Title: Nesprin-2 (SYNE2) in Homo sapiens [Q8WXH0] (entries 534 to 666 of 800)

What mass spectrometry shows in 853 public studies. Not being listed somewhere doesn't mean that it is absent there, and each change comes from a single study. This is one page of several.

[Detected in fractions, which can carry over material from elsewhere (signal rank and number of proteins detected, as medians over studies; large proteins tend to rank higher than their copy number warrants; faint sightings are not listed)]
* keratinocytes, integrin adhesion complexes: #280 of 1500 (1 study)
* NCI-H358 cells in decellularized lung scaffold, extracellular matrix extract (Homo sapiens with Rattus norvegicus): #420 of 3000 (1 study)
* RKO cells, culture medium: #380 of 2200 (1 study)
* HEK293T cells, REEP5-positive ER membrane vesicles: #500 of 3700 (1 study)
* Jurkat cells, extracellular vesicles: #520 of 3600 (1 study)
* fibroblasts, organelles (Homo sapiens with Murine respirovirus): #720 of 6700 (1 study)
* cerebral cortex, microvessels: #720 of 6100 (1 study)
* glioblastoma cells, culture medium: #510 of 2300 (1 study)
* MCF10A cells, extracellular vesicles: #500 of 2100 (1 study)
* T47D cells, mitochondria: #520 of 2100 (1 study)
* brain microvessels, microvessels: #460 of 1600 (1 study)
* HEK293 cells, Sarkosyl-soluble fraction: #690 of 3300 (1 study)
* metastatic melanoma tissue, extracellular vesicles: #950 of 6000 (1 study)
* PNT2 cells, membranes: #680 of 3000 (1 study)
* MCF-7 cells, extracellular vesicles: #580 of 2100 (1 study)
* pancreatic cancer cell lines, nucleus: #680 of 2800 (1 study)
* HCT116 cells, nucleus: #910 of 4700 (1 study)
* retinal pigment epithelium, mitochondria-enriched fraction: #860 of 4100 (1 study)
* fibroblasts, cytosol (Homo sapiens with Murine respirovirus): #1100 of 5900 (1 study)
* fibroblasts, cytosol: #1100 of 6100 (1 study)
* liver, low-speed pellet: #930 of 3600 (1 study)
* U2OS cells, chromatin: #1000 of 4100 (2 studies, 830 to 1200)
* naive pluripotent stem cells, chromatin: #1300 of 5600 (1 study)
* kidney organoids, cellular fraction: #1100 of 4100 (1 study)
* Huh7 cells, nucleus: #1100 of 4200 (1 study)
* HEK293T cells, microsomes: #1400 of 6400 (1 study)
* HEK293F cells, nucleus: #1500 of 5100 (1 study)
* A549 cells, late endosomes (Homo sapiens with Influenza A virus): #1900 of 7200 (1 study)
* glioblastoma cells, mitochondria-associated membranes: #2000 of 7500 (1 study)
* A549 cells, early endosomes (Homo sapiens with Influenza A virus): #2000 of 7400 (1 study)

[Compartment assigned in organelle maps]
* nucleus, including nucleolus: HCC827 cells, MCF7 cells, NCI-H322 cells, U251 cells
* nucleus: NCI-H1975 cells, NCI-H2009 cells

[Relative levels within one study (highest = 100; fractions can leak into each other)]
* biliary tract cancer cell lines 100, upper aerodigestive tract cancer cell lines 78, endometrium cancer cell lines 67, thyroid cancer cells 66, down to haematopoietic and lymphoid cancer cell lines 26
* HCC70 cells 100, MCF7 cells 73, LCC2 cells 58, BT-549 cells 45, down to HCC1187 cells 23
* HCC1143 cells 100, MCF7 cells 91, CAL-51 cells 82, T47D cells 78, down to MDA-MB-157 cells 50
* hepatocytes 100, liver sinusoidal endothelial cells 61, Kupffer cells 53, hepatic stellate cells 1
* embryoid bodies 100, induced pluripotent stem cells 50, foreskin fibroblasts 34
* induced pluripotent stem cells 100, HT-29 cells 91, RKO cells 52
* embryoid bodies 100, embryonic stem cells 61, foreskin fibroblasts 46
* embryoid bodies 100, embryonic stem cells 67, foreskin fibroblasts 50
* ME-1 cells 100, SD-1 cells 25, RS4;11 cells 16, U-937 cells 8, down to KG-1a cells 1
* ALL-SIL cells 100, TALL-104 cells 96, DND-41 cells 75, CCRF-HSB-2 cells 75, down to TANOUE cells 21
* COR-L24 cells 100, KYSE-270 cells 65, TT cells 23, SU.86.86 cells 6
* PNT2 cells membranes 100
* induced pluripotent stem cells 100, HUVEC 23, iPSC-derived endothelial cells 17
* CAL-33 cells 100, Jurkat cells 51, HEK293T cells 20, SK-N-AS cells 18
* NCI-H2030 cells 100, MCF7 cells 74, SK-MEL-2 cells 53, BLM cells 50, down to A431 cells 24
* HPAC cells 100, PANC-1 cells 61, MIA PaCa-2 cells 35, Panc 10.05 cells 20, down to SW1990 cells 15
* Jurkat cells 100, MCF7 cells 69, HEK293 cells 58, LNCaP cells 48, down to K562 cells 4
* NIH:OVCAR-3 cells 100, SK-OV-3 cells 64, KURAMOCHI cells 60, IGROV1 cells 55, down to A2780 cells 17
* fractions of neural stem cells: nucleus 100, whole 63, cytosol 37
* MCF10A cells 100, BT-549 cells 27, MDA-MB-231 cells 11
* fractions of HEK293T cells: REEP5-positive ER membrane vesicles 100, microsomes 33, whole 16
* fractions of HEK293T cells: SEC61b-positive ER membrane vesicles 100, microsomes 27, whole 17

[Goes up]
* human ASC/TERT1 adipose-derived mesenchymal stem cells carrying an empty vector; osteogenic induction for 14 days vs growth medium (day 0), mock control cells: 1.9x (n=3)
* human ASC/TERT1 adipose-derived mesenchymal stem cells carrying a control shRNA vector; osteogenic induction for 14 days vs growth medium (day 0), control shRNA cells: 2.3x (n=3)
* primary human brain astrocytes cultured from healthy cortical tissue; HIV-1 and SARS-CoV-2 co-infection vs mock: 1.6x (n=3)
* primary B cells isolated from human peripheral blood and cultured; EBV infection (14 days) vs uninfected: 1.7x (n=3)
* primary B cells isolated from human peripheral blood and cultured; EBV infection (28 days) vs uninfected: 2.6x (n=3)
* cultured human brain endothelial cells; interferon gamma vs untreated: 1.7x (n=3)
* human cerebral organoids derived from stem cells; day 25 vs day 0 of differentiation: 1.4x (n=4)
* embryoid bodies differentiated from human hi12 iPSCs vs human hi12 induced pluripotent stem cells; embryoid bodies vs iPSCs: 1.9x (n=3)
* embryoid bodies differentiated from human H9 embryonic stem cells vs human H9 embryonic stem cells; embryoid body differentiation vs undifferentiated stem cells: 1.6x (n=3)
* embryoid bodies differentiated from human HS980 embryonic stem cells vs human HS980 embryonic stem cells; embryoid body differentiation vs undifferentiated stem cells: 1.5x (n=3)
* human EW-7 Ewing sarcoma cells with doxycycline-inducible EWSR1-FLI1 shRNA; doxycycline-induced EWSR1-FLI1 knockdown vs untreated: 1.6x (n=3)
* human H1944 lung adenocarcinoma cells grown after hormone deprivation; hydrocortisone (2.75 µM, 48 h) vs vehicle: quantified only in hydrocortisone (n=3)
* human HCT116 colorectal cancer cells; CSC-enriched spheroids in serum-free 3D culture vs adherent parental cells in serum-containing medium: 2.1x (n=3)
* human Flp-In T-REx HEK293 cells inducibly expressing V5-FLAG-tagged GCase or empty vector; E326K GCase overexpression vs empty vector: 1.3x (n=2)
* human HEK293 cells; MRPS27 knockout vs wild type: 2.1x (n=4)
* human HEK293T cells; chronic heat stress 39 °C for 1 day vs 37 °C, wild type: 1.5x (n=3)
* human HEK293T cells; chronic heat stress 39 °C for 4 days vs 37 °C, wild type: 1.7x (n=3)
* human HEK293T cells; chronic heat stress 39 °C for 4 days vs 37 °C, Hsp90α knockout: 1.7x (n=3)
* human HEK293T cells; chronic heat stress 39 °C for 4 days vs 37 °C, Hsp90β knockout: 1.7x (n=3)
* human HFF-1 foreskin fibroblasts; HCMV infection (72 h) vs mock, in wild-type cells: 1.6x (n=4)
* cultured human umbilical vein endothelial cells; interferon gamma vs untreated: 2x (n=3)
* human hiPSC-derived Ngn2-induced neurons vs human hiPSCs; Ngn2-induced neurons (18 days) vs hiPSCs: 2.4x (n=2)
* H9 human embryonic stem cells differentiating into induced neurons by NGN2 induction; day 6 vs day 0 of neuronal differentiation: 1.9x (n=2)
* H9 human embryonic stem cells differentiating into induced neurons by NGN2 induction; day 10 vs day 0 of neuronal differentiation: 1.4x (n=2)
* H9 human embryonic stem cells differentiating into induced neurons by NGN2 induction; day 12 vs day 0 of neuronal differentiation: 1.7x (n=2)
* day-12 induced neurons derived from human H9 embryonic stem cells; ATG12 knockout vs wild type: 1.3x (n=3)
* human induced pluripotent stem cells 201B7 vs human dermal fibroblasts HDF1388 in culture; iPSC 201B7 vs parental dermal fibroblasts: 2.2x (n=3)
* small extracellular vesicles from the supernatant of human iPSC-derived astrocytes; JC polyomavirus infection (day 14) vs mock infection: 5.3x (n=4)
* small extracellular vesicles from the supernatant of human iPSC-derived astrocytes; JC polyomavirus infection (day 21) vs mock infection: 8.4x (n=4)
* small extracellular vesicles from the supernatant of human iPSC-derived astrocytes; JC polyomavirus infection (day 28) vs mock infection: 14x (n=4)
* human iPSC-derived cardiomyocytes; day 60 vs day 5 of maturation, wild type: 2.2x (n=3)
* human iPSC-derived cardiomyocytes; day 60 vs day 5 of maturation, cTnC D65A mutant: 2.2x (n=3)
* human induced pluripotent stem cells differentiated into keratinocytes in culture; day 17 of differentiation vs day 0: 1.9x (n=5)
* human KOLF2.1J iPSCs differentiated into neurons in culture; day 3 of neuronal differentiation vs undifferentiated iPSCs: 2.1x (n=5)
* human KOLF2.1J iPSCs differentiated into neurons in culture; day 7 of neuronal differentiation vs undifferentiated iPSCs: 2x (n=5)
* human NGN3-inducible iPSC-derived neurons (NGN3m line) differentiated in culture; day 5 vs day 0 of doxycycline-induced NGN3 differentiation: 2x (n=3)
* human NGN3-inducible iPSC-derived neurons (NGN3m line) differentiated in culture; day 5 vs day 3 of doxycycline-induced NGN3 differentiation: 1.8x (n=3)
* human Ff-I01 iPSCs differentiated into hepatocyte-like cells in 2D culture; day 11 of differentiation vs day 0 iPSCs: 1.4x (n=3)
* human Ff-I01 iPSCs differentiated into hepatocyte-like cells in 2D culture; day 13 of differentiation vs day 0 iPSCs: 1.5x (n=3)
* adjacent non-tumour kidney tissue from patients with chromophobe renal cell carcinoma; chromophobe renal cell carcinoma tumour vs adjacent healthy kidney tissue: 2.4x (n=10)
* human LUHMES cells differentiated towards neurons in culture; day 15 of differentiation vs day 0, wild type: 2.5x (n=3)
* cultured human lung endothelial cells; interferon gamma vs untreated: 1.9x (n=3)
* early-stage non-small cell lung cancer tumours; large cell neuroendocrine carcinoma vs adenocarcinoma: 1.5x (n=10)
* 3D neural stem cell spheroids derived from human SBAD2 iPSCs by neural induction vs human SBAD2 induced pluripotent stem cells; day 21 neural stem cells vs day 0 iPSCs: 33x (n=5)
* human PANC-1 pancreatic cancer cells; RMC-7977 (168 h) vs DMSO: 3.8x (n=3)
* formalin-fixed paraffin-embedded pancreas tissue from people; pancreatic ductal adenocarcinoma vs normal: 2.6x (n=9)
* full-thickness skin biopsies from leg wounds of healthy older adults; 2 days after wounding vs 1 day after wounding: 1.8x (n=14)
* skin tape strips from adults with moderate-to-severe atopic dermatitis, abrocitinib arm; abrocitinib 4 weeks vs before treatment, lesional skin: 1.6x (n=11)
* human pluripotent stem cells differentiating into cerebral organoids; 4 days vs 0 min of differentiation: 1.5x (n=4)
* human pluripotent stem cells differentiating into cerebral organoids; 8 days vs 0 min of differentiation: 1.8x (n=4)

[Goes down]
* human 22Rv1 prostate cancer cells vs human RWPE-1 benign prostate epithelial cells; 22Rv1 prostate cancer cells vs benign RWPE-1 cells, both in MEM: 2.1x (n=3)
* human A375 melanoma cells; riboflavin-deficient vs 1 µM riboflavin medium, 144 h: 2.1x (n=5)
* human A549-ACE2 cells; tubercidin vs DMSO, SARS-CoV infected: 1.7x (n=4)
* human A549-ACE2 cells; tubercidin vs DMSO, SARS-CoV-2 infected: 1.8x (n=4)
* primary B cells isolated from human peripheral blood and cultured; EBV infection (2 days) vs uninfected: 1.6x (n=3)
* human BT-549 breast cancer cells vs human MCF-10A breast epithelial cells; BT-549 triple-negative breast cancer cells vs non-tumorigenic MCF-10A cells: 3.6x (n=9)
* human BxPC-3 pancreatic ductal adenocarcinoma cells; RS-35d (20 µM, 24 h) vs DMSO vehicle: 1.7x (n=3)
* human Calu-3 lung adenocarcinoma cells; ancestral SARS-CoV-2 (7 days) vs UV-inactivated ancestral virus: 1.3x (n=3)
* human Calu-3 lung adenocarcinoma cells; ancestral SARS-CoV-2 (7 days) vs not infected: 1.3x (n=3)
* human Calu-3 lung adenocarcinoma cells; alpha variant SARS-CoV-2 (7 days) vs not infected: 1.6x (n=3)
* engineered cardiac microtissues from human embryonic stem cell-derived cardiomyocytes and fibroblasts; hESC-macrophage engraftment vs no macrophages, day 3: 1.5x (n=7)
* brain microvessels isolated from post-mortem human cortex; development group (neonates and infants) vs children and adults: 2x (n=10)
* colon mucosa from surgical resections of humans; inflamed Crohn's disease vs non-IBD control: 1.9x (n=8)
* differentiated epithelial cells of human colon organoids grown in vitro vs stem cells of human colon organoids grown in vitro; differentiated cells vs stem cells: 1.6x (n=3)
* cultured human cells; covalent PIN1 inhibitor CL41 vs DMSO: 1.6x (n=2)
* cultured human cells; covalent PIN1 inhibitor CL71 vs DMSO: 1.5x (n=2)
* human neocortex-derived neuroepithelial stem cell cultures; 60 days of differentiation vs undifferentiated stem cells: 2x (n=3)
* human neocortex-derived neuroepithelial stem cell cultures; 90 days of differentiation vs undifferentiated stem cells: 3.4x (n=3)
* human neocortex-derived neuroepithelial stem cell cultures; 120 days of differentiation vs undifferentiated stem cells: 2x (n=2)
* conditioned medium of human DiFi colorectal cancer cells; 3D bioreactor vs 2D plate culture, exomeres: quantified only in Exomere 2D (n=3)
* pan-cytokeratin-positive keratinocytes laser-microdissected from FFPE skin biopsies of people; toxic epidermal necrolysis vs healthy skin: 1.5x (n=5)
* laser-microdissected epithelial cells from human fallopian tube lesions and high-grade serous carcinoma; invasive carcinoma vs FOXJ1-negative epithelium: 1.9x (n=6)
* human HCCLM3 hepatocellular carcinoma cells; TGFB1 (10 ng/mL, 48 h) vs untreated: 1.5x (n=3)
* human HCT116 colorectal cancer cells; BRG1 knockout after 8 months vs early time point: 1.5x (n=2)
* crude chromatin fraction of human HEK293 cells; heat shock followed by recovery vs control: 1.5x (n=3)
* human HEK293 cells; ATP5F1B knockout vs wild type: 1.5x (n=3)
* human HEK293 wild-type cells; hypoxia (1% O2, 1 week) vs normoxia (21% O2): 2.8x (n=3)
* human HEK293T cells; MG132 vs DMSO in cysteine-free medium: 2.4x (n=4)
* lysosomes purified from human HEK293T cells; LYSET knockout vs wild type: 2.7x (n=3)